9630033F20Rik protein (9630033F20Rik), Mus musculus

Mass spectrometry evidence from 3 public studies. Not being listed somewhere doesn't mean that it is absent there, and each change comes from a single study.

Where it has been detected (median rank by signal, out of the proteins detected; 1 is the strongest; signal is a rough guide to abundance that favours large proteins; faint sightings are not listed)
Hepa 1-6 cells [no. 1200 of 4500 (1 study)]
ML-1 cells [no. 4400 of 7000 (1 study)]

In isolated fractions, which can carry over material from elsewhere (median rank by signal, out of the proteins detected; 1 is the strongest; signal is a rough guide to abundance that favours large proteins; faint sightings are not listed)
MH-S cells, extracellular vesicles [no. 980 of 4300 (1 study)]